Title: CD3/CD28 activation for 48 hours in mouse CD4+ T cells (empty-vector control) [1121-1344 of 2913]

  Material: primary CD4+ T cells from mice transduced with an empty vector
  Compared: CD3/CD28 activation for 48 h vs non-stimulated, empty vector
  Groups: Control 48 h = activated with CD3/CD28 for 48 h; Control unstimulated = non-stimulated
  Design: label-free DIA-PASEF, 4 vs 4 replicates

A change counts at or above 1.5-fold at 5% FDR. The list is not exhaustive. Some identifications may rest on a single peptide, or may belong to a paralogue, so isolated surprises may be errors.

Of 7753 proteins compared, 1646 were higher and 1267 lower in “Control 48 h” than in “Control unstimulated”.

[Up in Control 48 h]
  Ddx24, ATP-dependent RNA helicase DDX24  2.1×, 4/4 agree, q=6e-09
  Mrpl30, Large ribosomal subunit protein uL30m  2.1×, 4/4 agree, q=5e-06
  Hsd17b7, 3-keto-steroid reductase/17-beta-hydroxysteroid dehydrogenase 7  2.1×, 4/4 agree, q=3e-07
  Mrps17, Small ribosomal subunit protein uS17m  2.1×, 4/4 agree, q=5e-06
  Degs1, Sphingolipid delta(4)-desaturase DES1  2.1×, 4/4 agree, q=5e-06
  Gpatch4, G patch domain-containing protein 4  2.1×, 4/4 agree, q=3e-07
  Gls, Glutaminase kidney isoform, mitochondrial  2.1×, 4/4 agree, q=2e-08
  Pdp2, [Pyruvate dehydrogenase [acetyl-transferring]]-phosphatase 2, mitochondrial  2.1×, 4/4 agree, q=5e-08
  Fam185a, Protein FAM185A  2.1×, 4/4 agree, q=4e-06
  Asph, Aspartyl/asparaginyl beta-hydroxylase  2.1×, 4/4 agree, q=0.001
  Rcc1l, RCC1-like G exchanging factor-like protein  2.1×, 4/4 agree, q=1e-06
  Nop16, Nucleolar protein 16  2.1×, 4/4 agree, q=6e-08
  Yipf6, Protein YIPF6  2.1×, 4/4 agree, q=7e-07
  Mogs, Mannosyl-oligosaccharide glucosidase  2.1×, 4/4 agree, q=2e-08
  H2-T23, H-2 class I histocompatibility antigen, D-37 alpha chain  2.1×, 4/4 agree, q=1e-08
  Plekha3, Pleckstrin homology domain-containing family A member 3  2.1×, 4/4 agree, q=0.0008
  Ghdc, GH3 domain-containing protein  2.1×, 4/4 agree, q=0.0003
  Med29, Mediator of RNA polymerase II transcription subunit 29  2.1×, 4/4 agree, q=0.006
  Fbxo30, F-box only protein 30  2.1×, 4/4 agree, q=0.0006
  Kdelr1, ER lumen protein-retaining receptor 1  2.1×, 4/4 agree, q=0.003
  Unkl, Putative E3 ubiquitin-protein ligase UNKL  2.1×, 4/4 agree, q=0.006
  Gosr2, Golgi SNAP receptor complex member 2  2.1×, 4/4 agree, q=2e-07
  Slc35e2a, Solute carrier family 35 member E2A  2.1×, 4/4 agree, q=0.002
  Slc39a6, Zinc transporter ZIP6  2.1×, 4/4 agree, q=3e-06
  Slc19a1, Reduced folate transporter  2.1×, 4/4 agree, q=4e-05
  Yars2, Tyrosine--tRNA ligase, mitochondrial  2.1×, 4/4 agree, q=1e-08
  Itgb1, Integrin beta-1  2.1×, 4/4 agree, q=7e-08
  Nfkbia, NF-kappa-B inhibitor alpha  2.1×, 4/4 agree, q=9e-07
  4833439L19Rik, Putative monooxygenase p33MONOX  2.1×, 4/4 agree, q=0.0008
  Polr1c, DNA-directed RNA polymerases I and III subunit RPAC1  2.1×, 4/4 agree, q=2e-07
  Znhit2, Zinc finger HIT domain-containing protein 2  2.1×, 4/4 agree, q=4e-06
  Mtf1, Metal regulatory transcription factor 1  2.1×, 4/4 agree, q=0.003
  Gm55359, Predicted gene, 55359  2.1×, 4/4 agree, q=2e-05
  Itpr1, Inositol 1,4,5-trisphosphate-gated calcium channel ITPR1  2.1×, 4/4 agree, q=5e-09
  Hccs, Holocytochrome c-type synthase  2.1×, 4/4 agree, q=5e-08
  Slc50a1, Sugar transporter SWEET1  2.1×, 4/4 agree, q=0.04
  Fam210a, Protein FAM210A  2.1×, 4/4 agree, q=2e-07
  Abt1, Activator of basal transcription 1  2.1×, 4/4 agree, q=4e-07
  Letmd1, LETM1 domain-containing protein 1  2.1×, 4/4 agree, q=1e-07
  Mtnd4, NADH-ubiquinone oxidoreductase chain 4  2.1×, 4/4 agree, q=2e-06
  B4galt3, Beta-1,4-galactosyltransferase 3  2.1×, 4/4 agree, q=0.0001
  Dimt1, Dimethyladenosine transferase  2.1×, 4/4 agree, q=2e-08
  B3galt4, Beta-1,3-galactosyltransferase 4  2.1×, 4/4 agree, q=4e-05
  Cers2, Ceramide synthase 2  2.1×, 4/4 agree, q=1e-08
  Serpinb6b, NK13  2.1×, 4/4 agree, q=9e-08
  Aar2, Protein AAR2 homolog  2.1×, 4/4 agree, q=4e-05
  Plod2, Procollagen-lysine,2-oxoglutarate 5-dioxygenase 2  2.1×, 4/4 agree, q=5e-06
  Slc25a40, Mitochondrial glutathione transporter SLC25A40  2.1×, 4/4 agree, q=6e-07
  Amfr, E3 ubiquitin-protein ligase AMFR  2.1×, 4/4 agree, q=4e-08
  Slc23a2, Solute carrier family 23 member 2  2.1×, 4/4 agree, q=0.0002
  Golt1b, Vesicle transport protein GOT1B  2.1×, 4/4 agree, q=1e-06
  Sec61g, Protein transport protein Sec61 subunit gamma  2.1×, 4/4 agree, q=1e-05
  Klhdc2, Kelch domain-containing protein 2  2.1×, 4/4 agree, q=0.008
  Oat, Ornithine aminotransferase, mitochondrial  2.1×, 4/4 agree, q=5e-09
  Adam10, Disintegrin and metalloproteinase domain-containing protein 10  2.1×, 4/4 agree, q=9e-09
  Golm1, Golgi membrane protein 1  2.1×, 4/4 agree, q=2e-07
  Ubap2, Ubiquitin-associated protein 2  2.1×, 4/4 agree, q=3e-08
  Mospd3, Motile sperm domain-containing protein 3  2.1×, 4/4 agree, q=6e-05
  H2-Ab1, H-2 class II histocompatibility antigen, A beta chain  2.1×, 4/4 agree, q=0.0001
  Cpd, Carboxypeptidase D  2.1×, 4/4 agree, q=0.002
  Abcb1b, ATP-dependent translocase ABCB1  2.1×, 4/4 agree, q=5e-09
  Ndufab1, Acyl carrier protein, mitochondrial  2.1×, 4/4 agree, q=0.0001
  Tor2a, Torsin-2A  2.1×, 4/4 agree, q=8e-06
  Glce, D-glucuronyl C5-epimerase  2.1×, 4/4 agree, q=0.002
  Lamc1, Laminin, gamma 1  2.1×, 4/4 agree, q=0.003
  Ugcg, Ceramide glucosyltransferase  2.1×, 4/4 agree, q=1e-06
  Srpra, Signal recognition particle receptor subunit alpha  2.1×, 4/4 agree, q=2e-08
  Pol, Retrovirus-related Pol polyprotein  2.1×, 4/4 agree, q=2e-07
  Abhd17b, Alpha/beta hydrolase domain-containing protein 17B  2.1×, 4/4 agree, q=4e-08
  Emc3, ER membrane protein complex subunit 3  2.1×, 4/4 agree, q=3e-08
  Tpst2, Protein-tyrosine sulfotransferase 2  2.1×, 4/4 agree, q=4e-05
  Sumf1, Formylglycine-generating enzyme  2.1×, 4/4 agree, q=1e-06
  Pno1, RNA-binding protein PNO1  2.1×, 4/4 agree, q=1e-06
  Micos10, MICOS complex subunit Mic10  2.1×, 4/4 agree, q=0.0004
  Mrpl48, Mitochondrial ribosomal protein L48  2.1×, 4/4 agree, q=1e-08
  Ssr4, Translocon-associated protein subunit delta  2.1×, 4/4 agree, q=1e-08
  Nr4a3, Nuclear receptor subfamily 4 group A member 3  2.1×, 4/4 agree, q=1e-05
  Tefm, Transcription elongation factor, mitochondrial  2.1×, 4/4 agree, q=3e-07
  Esrra, Estrogen related receptor, alpha  2.1×, 4/4 agree, q=0.02
  Tigar, Fructose-2,6-bisphosphatase TIGAR  2.1×, 4/4 agree, q=2e-08
  Dnajc15, DnaJ homolog subfamily C member 15  2.1×, 4/4 agree, q=3e-08
  Dmac2, Distal membrane-arm assembly complex protein 2  2.1×, 4/4 agree, q=1e-06
  Ddx56, Probable ATP-dependent RNA helicase DDX56  2.1×, 4/4 agree, q=5e-09
  Nceh1, Neutral cholesterol ester hydrolase 1  2.1×, 4/4 agree, q=6e-08
  Ccdc86, Coiled-coil domain-containing protein 86  2.1×, 4/4 agree, q=1e-08
  Fdft1, Squalene synthase  2.1×, 4/4 agree, q=3e-08
  Fitm2, Acyl-coenzyme A diphosphatase FITM2  2.1×, 4/4 agree, q=0.0003
  Tmed7, Transmembrane p24 trafficking protein 7  2.1×, 4/4 agree, q=2e-08
  Golm2, Protein GOLM2  2×, 4/4 agree, q=0.0003
  Tmppe, Transmembrane protein with metallophosphoesterase domain  2×, 4/4 agree, q=7e-06
  Pnpla7, Patatin-like phospholipase domain-containing protein 7  2×, 4/4 agree, q=3e-05
  Zfyve27, Protrudin  2×, 4/4 agree, q=5e-06
  Gpr180, Integral membrane protein GPR180  2×, 4/4 agree, q=0.0004
  Ccdc59, Thyroid transcription factor 1-associated protein 26  2×, 4/4 agree, q=4e-06
  Edrf1, Erythroid differentiation-related factor 1  2×, 4/4 agree, q=8e-06
  Chchd7, Coiled-coil-helix-coiled-coil-helix domain-containing protein 7  2×, 4/4 agree, q=0.005
  Nomo1, BOS complex subunit NOMO1  2×, 4/4 agree, q=2e-08
  Rnf170, E3 ubiquitin-protein ligase RNF170  2×, 4/4 agree, q=2e-06
  Calhm2, Calcium homeostasis modulator protein 2  2×, 4/4 agree, q=3e-06
  Rrp12, RRP12-like protein  2×, 4/4 agree, q=1e-08
  Ddx49, Probable ATP-dependent RNA helicase DDX49  2×, 4/4 agree, q=5e-08
  Slc35b1, Solute carrier family 35 member B1  2×, 4/4 agree, q=5e-06
  Ndufb8, NADH dehydrogenase [ubiquinone] 1 beta subcomplex subunit 8, mitochondrial  2×, 4/4 agree, q=6e-06
  Dus2, tRNA-dihydrouridine(20) synthase [NAD(P)+]-like  2×, 4/4 agree, q=1e-05
  Ndufaf6, NADH dehydrogenase (ubiquinone) complex I, assembly factor 6  2×, 4/4 agree, q=8e-07
  Dhodh, Dihydroorotate dehydrogenase (quinone), mitochondrial  2×, 4/4 agree, q=1e-08
  Srfbp1, Serum response factor-binding protein 1  2×, 4/4 agree, q=0.0001
  Mrpl50, Large ribosomal subunit protein mL50  2×, 4/4 agree, q=2e-06
  Gosr1, Golgi SNAP receptor complex member 1  2×, 4/4 agree, q=5e-07
  Midn, Midnolin  2×, 4/4 agree, q=0.003
  D17h6s53e, Uncharacterized protein C6orf47 homolog  2×, 4/4 agree, q=7e-06
  Rpf2, Ribosome production factor 2 homolog  2×, 4/4 agree, q=4e-08

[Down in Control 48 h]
  Prkacb, cAMP-dependent protein kinase catalytic subunit beta  2×, 4/4 agree, q=7e-08
  Arrb2, Beta-arrestin-2  2×, 4/4 agree, q=2e-07
  Lsm3, U6 snRNA-associated Sm-like protein LSm3  2×, 4/4 agree, q=0.0005
  Ppp3r1, Calcineurin subunit B type 1  2×, 4/4 agree, q=2e-05
  Rmnd5b, E3 ubiquitin-protein transferase RMND5B  2×, 4/4 agree, q=8e-06
  Hmgb1, High mobility group protein B1  2×, 4/4 agree, q=2e-07
  Cbx3, Chromobox protein homolog 3  2×, 4/4 agree, q=1e-08
  Nasp, Nuclear autoantigenic sperm protein  2×, 4/4 agree, q=4e-06
  Zscan29, Zinc finger SCAN domains 29  2×, 2/2 agree, q=0.007
  Psmb7, Proteasome subunit beta type-7  2×, 4/4 agree, q=9e-06
  Prkcq, Protein kinase C theta type  2×, 4/4 agree, q=9e-09
  Isoc1, Isochorismatase domain-containing protein 1  2×, 4/4 agree, q=2e-08
  Ngly1, Peptide-N(4)-(N-acetyl-beta-glucosaminyl)asparagine amidase  2×, 4/4 agree, q=2e-07
  Pecam1, Platelet endothelial cell adhesion molecule  2×, 4/4 agree, q=2e-05
  Capn1, Calpain-1 catalytic subunit  2×, 4/4 agree, q=8e-08
  Ramac, RNA guanine-N7 methyltransferase activating subunit  2×, 4/4 agree, q=5e-06
  Cic, Protein capicua homolog  2×, 4/4 agree, q=5e-07
  Thnsl2, Threonine synthase-like 2  2×, 3/3 agree, q=0.01
  Bcl11b, B-cell lymphoma/leukemia 11B  2×, 4/4 agree, q=2e-07
  Sipa1l1, Signal-induced proliferation-associated 1-like protein 1  2×, 4/4 agree, q=1e-05
  Slc2a3, Solute carrier family 2, facilitated glucose transporter member 3  2×, 4/4 agree, q=6e-08
  Inpp4b, phosphatidylinositol-3,4-bisphosphate 4-phosphatase  2×, 4/4 agree, q=2e-08
  Dctn3, Dynactin subunit 3  2×, 4/4 agree, q=8e-06
  Pfn1, Profilin-1  2×, 4/4 agree, q=2e-07
  Chd3, DNA helicase  2×, 4/4 agree, q=4e-07
  Zbtb8os, Protein archease  2×, 4/4 agree, q=2e-06
  Tuba1a, Tubulin alpha-1A chain  2×, 4/4 agree, q=7e-05
  Esco2, N-acetyltransferase ESCO2  2×, 4/4 agree, q=2e-07
  Plcl2, Inactive phospholipase C-like protein 2  2×, 4/4 agree, q=4e-07
  Taf15, TAF15 RNA polymerase II, TATA box binding protein (TBP)-associated factor  2×, 4/4 agree, q=1e-07
  Abr, Active breakpoint cluster region-related protein  2×, 4/4 agree, q=2e-07
  Mef2d, Myocyte enhancer factor 2D  2×, 4/4 agree, q=7e-08
  Itga4, Integrin alpha-4  2×, 4/4 agree, q=1e-06
  Rcsd1, CapZ-interacting protein  2×, 4/4 agree, q=9e-08
  Gng2, Guanine nucleotide-binding protein G(I)/G(S)/G(O) subunit gamma-2  2×, 4/4 agree, q=5e-05
  Anxa2, Annexin A2  2×, 4/4 agree, q=3e-08
  Trav12-1, T cell receptor alpha variable 12D-1  2×, 2/2 agree, q=0.0005
  Stk38, Serine/threonine-protein kinase 38  2×, 4/4 agree, q=4e-08
  Cyld, Ubiquitin carboxyl-terminal hydrolase CYLD  2×, 4/4 agree, q=4e-08
  Nid1, Nidogen-1  1.9×, 4/4 agree, q=0.01
  Ctsa, Carboxypeptidase  1.9×, 4/4 agree, q=4e-06
  Lpin1, Phosphatidate phosphatase LPIN1  1.9×, 4/4 agree, q=0.008
  Cndp2, Cytosolic non-specific dipeptidase  1.9×, 4/4 agree, q=1e-08
  Map3k5, Mitogen-activated protein kinase kinase kinase 5  1.9×, 4/4 agree, q=3e-05
  Cuta, Protein CutA  1.9×, 4/4 agree, q=0.0008
  Plcg1, 1-phosphatidylinositol 4,5-bisphosphate phosphodiesterase gamma-1  1.9×, 4/4 agree, q=4e-08
  Sdcbp2, Syntenin-2  1.9×, 4/4 agree, q=5e-05
  Rfc4, Replication factor C subunit 4  1.9×, 4/4 agree, q=1e-07
  Acss1, Acetyl-coenzyme A synthetase 2-like, mitochondrial  1.9×, 4/4 agree, q=3e-07
  Itih5, Inter-alpha-trypsin inhibitor heavy chain H5  1.9×, 4/4 agree, q=0.002
  Ptpn12, Tyrosine-protein phosphatase non-receptor type 12  1.9×, 4/4 agree, q=2e-06
  Smchd1, Structural maintenance of chromosomes flexible hinge domain-containing protein 1  1.9×, 4/4 agree, q=1e-08
  Ssna1, Microtubule nucleation factor SSNA1  1.9×, 4/4 agree, q=0.004
  Tpi1, Triosephosphate isomerase  1.9×, 4/4 agree, q=1e-08
  Pacs1, Phosphofurin acidic cluster sorting protein 1  1.9×, 4/4 agree, q=1e-08
  Ccr7, C-C chemokine receptor type 7  1.9×, 4/4 agree, q=0.0001
  Stk39, STE20/SPS1-related proline-alanine-rich protein kinase  1.9×, 4/4 agree, q=7e-06
  Dnajc17, DnaJ homolog subfamily C member 17  1.9×, 4/4 agree, q=8e-06
  Acot13, Acyl-coenzyme A thioesterase 13  1.9×, 4/4 agree, q=7e-05
  Znf672, Zinc finger protein 672  1.9×, 3/3 agree, q=0.002
  Pafah1b3, Platelet-activating factor acetylhydrolase IB subunit alpha1  1.9×, 4/4 agree, q=7e-08
  Cltb, Clathrin light chain B  1.9×, 4/4 agree, q=0.0003
  Abhd14b, Abhydrolase domain containing 14b  1.9×, 4/4 agree, q=0.0004
  Mettl26, Methyltransferase-like 26  1.9×, 4/4 agree, q=2e-06
  Tpmt, Thiopurine S-methyltransferase  1.9×, 4/4 agree, q=0.0007
  Pold1, DNA polymerase delta catalytic subunit  1.9×, 4/4 agree, q=6e-08
  Arhgap1, Rho GTPase-activating protein 1  1.9×, 4/4 agree, q=4e-08
  Ada, Adenosine deaminase  1.9×, 4/4 agree, q=7e-08
  Nudt3, Diphosphoinositol polyphosphate phosphohydrolase 1  1.9×, 4/4 agree, q=1e-06
  Acap2, Arf-GAP with coiled-coil, ANK repeat and PH domain-containing protein  1.9×, 4/4 agree, q=4e-08
  Trac, T-cell receptor alpha chain constant  1.9×, 4/4 agree, q=7e-08
  Q8C3W1, Uncharacterized protein C1orf198 homolog  1.9×, 4/4 agree, q=0.004
  Cggbp1, CGG triplet repeat-binding protein 1  1.9×, 4/4 agree, q=1e-07
  Numa1, Nuclear mitotic apparatus protein 1  1.9×, 4/4 agree, q=9e-09
  Cd27, CD27 antigen  1.9×, 4/4 agree, q=4e-07
  Ncaph2, Condensin-2 complex subunit H2  1.9×, 4/4 agree, q=5e-08
  Cfl1, Cofilin-1  1.9×, 4/4 agree, q=6e-06
  Wdr45, WD repeat domain phosphoinositide-interacting protein 4  1.9×, 4/4 agree, q=1e-06
  Atn1, Atrophin-1  1.9×, 4/4 agree, q=5e-06
  Atg13, Autophagy-related protein 13  1.9×, 4/4 agree, q=0.02
  Ccdc61, Centrosomal protein CCDC61  1.9×, 4/4 agree, q=0.0002
  Rplp2, Large ribosomal subunit protein P2  1.9×, 4/4 agree, q=0.0002
  Aff3, AF4/FMR2 family member 3  1.9×, 4/4 agree, q=0.0006
  Tpd52, Tumor protein D52  1.9×, 4/4 agree, q=9e-07
  Terf2ip, Telomeric repeat-binding factor 2-interacting protein 1  1.9×, 4/4 agree, q=6e-08
  Dck, Deoxycytidine kinase  1.9×, 4/4 agree, q=7e-06
  Prdx2, Peroxiredoxin-2  1.9×, 4/4 agree, q=3e-07
  Oga, Protein O-GlcNAcase  1.9×, 4/4 agree, q=5e-08
  Pgghg, Protein-glucosylgalactosylhydroxylysine glucosidase  1.9×, 4/4 agree, q=0.0006
  Fyn, Tyrosine-protein kinase Fyn  1.9×, 4/4 agree, q=2e-08
  Tnc, Tenascin  1.9×, 3/3 agree, q=0.03
  Echdc1, Ethylmalonyl-CoA decarboxylase  1.9×, 4/4 agree, q=6e-06
  Mdm1, Nuclear protein MDM1  1.9×, 4/4 agree, q=0.0007
  Fkbp3, Peptidyl-prolyl cis-trans isomerase FKBP3  1.9×, 4/4 agree, q=5e-08
  Sap130, Histone deacetylase complex subunit SAP130  1.9×, 4/4 agree, q=2e-07
  Ptpa, Serine/threonine-protein phosphatase 2A activator  1.9×, 4/4 agree, q=2e-07
  Ifi30, Gamma-interferon-inducible lysosomal thiol reductase  1.9×, 4/4 agree, q=2e-05
  Uba2, SUMO-activating enzyme subunit 2  1.9×, 4/4 agree, q=1e-06
  Tcf12, Transcription factor 12  1.9×, 4/4 agree, q=5e-05
  Pgm2, Phosphopentomutase  1.9×, 4/4 agree, q=3e-07
  Ncaph, Condensin complex subunit 2  1.9×, 4/4 agree, q=1e-08
  Pfdn6, Prefoldin subunit 6  1.9×, 4/4 agree, q=0.006
  Dock11, Dedicator of cytokinesis protein 11  1.9×, 4/4 agree, q=2e-08
  Nfatc3, Nuclear factor of activated T-cells c3 isoform IB-deltaXa  1.9×, 4/4 agree, q=3e-06
  Sp2, Transcription factor Sp2  1.9×, 4/4 agree, q=9e-07
  Lck, Proto-oncogene tyrosine-protein kinase LCK  1.9×, 4/4 agree, q=1e-08
  Nsd3, Histone-lysine N-methyltransferase NSD3  1.9×, 4/4 agree, q=2e-07
  Spata13, Spermatogenesis associated 13  1.9×, 4/4 agree, q=2e-05
  Fbxl18, F-box and leucine-rich repeat protein 18  1.9×, 4/4 agree, q=0.0001
  Kdm3b, Lysine-specific demethylase 3B  1.9×, 4/4 agree, q=1e-08
  Bicral, BRD4-interacting chromatin-remodeling complex-associated protein-like  1.9×, 4/4 agree, q=6e-05
  Trbv19, T cell receptor beta, variable 19  1.9×, 4/4 agree, q=0.0003